**Sus scrofa YBX1 – Y-box binding protein 1**

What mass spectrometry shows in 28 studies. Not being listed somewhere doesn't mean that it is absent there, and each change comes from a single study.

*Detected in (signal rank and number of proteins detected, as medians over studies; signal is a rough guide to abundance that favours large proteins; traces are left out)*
pancreatic ductal organoids  rank 420 of 8300 (1 study)
artery  rank 210 of 2100 (1 study)
endometrium  rank 350 of 5100 (1 study)
duodenum  rank 300 of 3500 (1 study)
IPEC-J2 cells  rank 240 of 2000 (1 study)
IPEC-J2 cells (Sus scrofa with Salmonella enterica)  rank 300 of 2100 (1 study)
ileum  rank 380 of 3300 (1 study)
longissimus dorsi muscle  rank 520 of 5100 (1 study)
airway leukocytes  rank 430 of 2400 (1 study)
liver  rank 570 of 3700 (2 studies, 260 to 870)
lung  rank 660 of 4600 (1 study)
jejunum  rank 590 of 3500 (1 study)
lung  rank 660 of 4200 (2 studies, 490 to 830)
heart left ventricle  rank 500 of 2400 (2 studies, 440 to 570)
bladder urothelium  rank 240 of 490 (1 study)
stomach pylorus  rank 610 of 3000 (1 study)
stomach fundus  rank 550 of 2400 (1 study)
distal colon  rank 660 of 3200 (1 study)
left ventricle  rank 880 of 5000 (1 study)
cecum  rank 750 of 3500 (1 study)
skeletal muscle  rank 700 of 3000 (1 study)
lung lower lobe  rank 740 of 3200 (1 study)
jejunum (Sus scrofa domesticus with Porcine epidemic diarrhea virus)  rank 470 of 1300 (1 study)
right atrium  rank 980 of 5200 (1 study)
breast  rank 640 of 2200 (1 study)
left atrium  rank 1000 of 5200 (1 study)
lung upper lobe  rank 770 of 2900 (1 study)
right ventricle  rank 1100 of 5000 (1 study)
pancreas  rank 1300 of 6500 (2 studies, 340 to 2300)
anterior pituitary cells  rank 1400 of 6400 (1 study)
jejunum  rank 640 of 1300 (1 study)
proximal colon  rank 1100 of 3500 (1 study)
glomerulus  rank 700 of 1400 (1 study)
granulosa cells  rank 1300 of 3700 (2 studies, 1100 to 1500)
heart  rank 890 of 1400 (1 study)
kidney  rank 1500 of 3300 (1 study)
peripheral blood mononuclear cells  rank 1400 of 2800 (1 study)

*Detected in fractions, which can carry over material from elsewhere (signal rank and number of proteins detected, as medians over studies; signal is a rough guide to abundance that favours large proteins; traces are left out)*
artery, decellularized extracellular matrix  rank 94 of 2400 (1 study)

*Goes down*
240 days vs 60 days of age, in backfat of Ningxiang barrow pigs: 1.3x (n=3)